**ADH2, Alcohol dehydrogenase class-3 in Arabidopsis thaliana**

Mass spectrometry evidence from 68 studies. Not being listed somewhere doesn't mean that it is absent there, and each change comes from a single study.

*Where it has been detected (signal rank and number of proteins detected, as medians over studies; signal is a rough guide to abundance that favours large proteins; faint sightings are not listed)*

cell suspension culture — no. 170 of 4800 (1 study)
whole plant — no. 240 of 4600 (5 studies, 150 to 2200)
shoot — no. 250 of 4100 (6 studies, 150 to 1100)
cultured cells — no. 260 of 3500 (3 studies, 92 to 420)
rosette — no. 220 of 2500 (5 studies, 71 to 520)
root — no. 340 of 4800 (7 studies, 100 to 2400)
leaf epidermis (Arabidopsis thaliana with Fusarium graminearum) — no. 310 of 3600 (1 study)
seedling — no. 320 of 3800 (19 studies, middle half 230 to 450)
seed — no. 200 of 1400 (3 studies, 150 to 250)
leaf — no. 260 of 2100 (17 studies, middle half 190 to 380)
dry seed — no. 310 of 2800 (1 study)
seedling (Arabidopsis thaliana with Actinacidiphila bryophytorum) — no. 330 of 2400 (1 study)
seedling (Arabidopsis thaliana with Actinacidiphila cocklensis) — no. 360 of 2400 (1 study)
leaf epidermis — no. 510 of 3700 (1 study)
mature pollen — no. 600 of 3700 (1 study)
leaf trichomes — no. 370 of 940 (1 study)

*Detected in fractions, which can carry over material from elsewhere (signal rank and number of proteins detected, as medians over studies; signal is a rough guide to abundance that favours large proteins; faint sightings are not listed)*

hypocotyl, cytosol — no. 67 of 2900 (1 study)
cell suspension culture, soluble fraction — no. 150 of 6000 (1 study)
leaf, ammonium sulfate fraction — no. 120 of 1300 (1 study)
seed, monosomes — no. 290 of 6300 (1 study)
cotyledon, soluble fraction — no. 210 of 1800 (1 study)
leaf, apoplastic fluid — no. 200 of 1300 (1 study)
seed, polysomes — no. 550 of 5300 (1 study)
leaf, membranes — no. 370 of 2000 (2 studies, 300 to 430)

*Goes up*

imbibed (48 h) vs after-ripened seeds, monosomal fraction [seeds of Arabidopsis thaliana accession Cvi-0]: 2x (n=3)
Cvi-0 vs Col-0, imbibed seeds, monosomal fraction [seeds of Arabidopsis thaliana accession Cvi-0 vs seeds of Arabidopsis thaliana accession Col-0]: 3.8x (n=3)
var1-1 mutant vs wild type, under cold stress at 12 °C [whole Arabidopsis thaliana plants]: 1.5x (n=3)

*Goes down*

48 h vs 26 h after imbibition [seeds of Arabidopsis thaliana Col-0]: 2.2x (n=3)